Title: HexCer with a 26:0 acyl chain

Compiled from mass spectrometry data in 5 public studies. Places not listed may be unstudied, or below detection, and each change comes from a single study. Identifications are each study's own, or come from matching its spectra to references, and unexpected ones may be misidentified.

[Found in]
* MCF-7 cells (Homo sapiens)  1 study
* T-47D cells (Homo sapiens)  1 study
* A549 cells (Homo sapiens)  1 study
* cerebral cortex (Mus musculus)  1 study
* liver (Mus musculus)  1 study
* skeletal muscle (Mus musculus)  1 study
* bone marrow-derived macrophages (Mus musculus)  1 study
* entorhinal cortex (Mus musculus)  1 study
* primary visual cortex (Mus musculus)  1 study

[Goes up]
* TLR2 ligand (48 h) vs untreated [bone marrow-derived macrophages from male C57BL/6J mice]: 3.1× (n=4)
* TLR4 ligand (48 h) vs untreated [bone marrow-derived macrophages from male C57BL/6J mice]: 1.6× (n=4)
* TLR7 ligand (48 h) vs untreated [bone marrow-derived macrophages from male C57BL/6J mice]: 5.3× (n=4)
* TLR9 ligand (48 h) vs untreated [bone marrow-derived macrophages from male C57BL/6J mice]: 8.5× (n=4); this study has 2 more such comparisons
* TLR2 ligand (24 h) vs untreated [bone marrow-derived macrophages differentiated in culture from C57BL/6J mice]: 3.3× (n=4)
* TLR7 ligand (24 h) vs untreated [bone marrow-derived macrophages differentiated in culture from C57BL/6J mice]: 5.1× (n=4)
* TLR9 ligand (24 h) vs untreated [bone marrow-derived macrophages differentiated in culture from C57BL/6J mice]: 4.3× (n=4)
* TLR2 ligand (48 h) vs untreated [bone marrow-derived macrophages differentiated in culture from C57BL/6J mice]: 3.7× (n=4); this study has 2 more such comparisons
* TLR2 ligand (48 h) vs untreated, wild type [bone marrow-derived macrophages from C57BL/6J mice]: quantified only in WT TLR2 (n=4)
* TLR2 ligand (48 h) vs untreated, TRIF knockout [bone marrow-derived macrophages from C57BL/6J mice]: quantified only in TRIFKO TLR2 (n=4)
* TLR2 ligand (48 h) vs untreated [bone marrow-derived macrophages from C57BL/6J mice]: 3.7× (n=4)
* TLR4 ligand (48 h) vs untreated [bone marrow-derived macrophages from C57BL/6J mice]: 2.2× (n=4)
* TLR7 ligand (48 h) vs untreated [bone marrow-derived macrophages from C57BL/6J mice]: 5.2× (n=4)
* TLR9 ligand (48 h) vs untreated [bone marrow-derived macrophages from C57BL/6J mice]: 4.3× (n=4)
* TLR4 ligand (48 h) vs untreated, in MyD88 knockout [bone marrow-derived macrophages from C57BL/6J mice]: 2.5× (n=4)
* interferon-beta vs untreated [bone marrow-derived macrophages from C57BL/6J mice, wild-type]: 1.6× (n=4)
* interferon-gamma vs untreated [bone marrow-derived macrophages from C57BL/6J mice, wild-type]: 2.3× (n=4)
* TLR4 ligand vs untreated [bone marrow-derived macrophages from C57BL/6J mice, wild-type]: 3.9× (n=4)
* TLR4 ligand plus interferon-gamma vs untreated [bone marrow-derived macrophages from C57BL/6J mice, wild-type]: 2.7× (n=4); this study has 3 more such comparisons
* aged (112 weeks) vs young (8 weeks) [liver of male C57BL/6J mice]: 3.2× (n=5)
* palbociclib (200 nM, 7 days) vs DMSO [human MCF-7 breast cancer cells]: 1.6× (n=4)

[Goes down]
* doxycycline vs no doxycycline, NRF2 Neh4,5 mutant construct [human A549 lung cancer cells with doxycycline-inducible NRF2 shRNA and rescue construct]: 1.5× (n=4)
* NRF2 Neh4,5 mutant vs luciferase construct, both with doxycycline [human A549 lung cancer cells with doxycycline-inducible NRF2 shRNA and rescue construct]: 1.7× (n=4)
* aged (112 weeks) vs young (8 weeks) [cerebral cortex of male C57BL/6J mice]: 5× (n=5)